Kazald1 (Kazal-type serine peptidase inhibitor domain 1) in Rattus norvegicus [Q3ZAU4]

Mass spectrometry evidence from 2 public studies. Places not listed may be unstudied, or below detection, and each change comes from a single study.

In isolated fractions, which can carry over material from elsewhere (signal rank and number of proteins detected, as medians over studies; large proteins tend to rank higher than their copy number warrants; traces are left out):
* cultured neuronal cells, culture medium — no. 460 of 2900 (1 study)

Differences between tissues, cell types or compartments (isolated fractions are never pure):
* femoral bone tissue of rats; defect callus with scaffold vs contralateral bone, non-diabetic rats, 21 days: 2.6x lower (n=4)
* femoral bone tissue of rats; defect callus with scaffold vs contralateral bone, diabetic rats, 21 days: 1.7x lower (n=4)